Zymomonas mobilis ZMO0945 (Aldose 1-epimerase)

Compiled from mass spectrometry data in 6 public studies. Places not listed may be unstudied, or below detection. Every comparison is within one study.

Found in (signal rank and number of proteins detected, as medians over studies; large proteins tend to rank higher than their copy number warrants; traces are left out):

* cultured cells; rank 390 of 1500 (6 studies, 280 to 630)

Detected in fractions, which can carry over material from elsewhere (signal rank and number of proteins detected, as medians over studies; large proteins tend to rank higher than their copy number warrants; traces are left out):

* cultured cells, culture medium; rank 270 of 1200 (1 study)

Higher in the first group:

* Zymomonas mobilis ZM4 cultures grown anaerobically; 50% hydrolysate vs minimal medium: 1.6× (n=3)
* Zymomonas mobilis ZM4 cultures grown anaerobically; 100% hydrolysate vs minimal medium: 2.8× (n=3)
* Zymomonas mobilis ZM4 cultures grown anaerobically; 0.8 M ethanol vs untreated minimal medium: 1.5× (n=3)

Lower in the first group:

* extracellular fraction (culture supernatant) of Zymomonas mobilis ZM4 expressing Caulobacter crescentus glycosyl hydrolase GH3; cellobiose-adapted growth vs glucose growth: 2.3× (n=3)
* Zymomonas mobilis ZM4 cells grown in minimal medium with glucose vs Zymomonas mobilis ZM4 cells grown in rich medium with glucose; minimal vs rich medium, anaerobic, growth phase: 1.8× (n=3)
* Zymomonas mobilis ZM4 cells grown in minimal medium with glucose vs Zymomonas mobilis ZM4 cells grown in rich medium with glucose; minimal vs rich medium, anaerobic, stationary phase: 1.9× (n=3)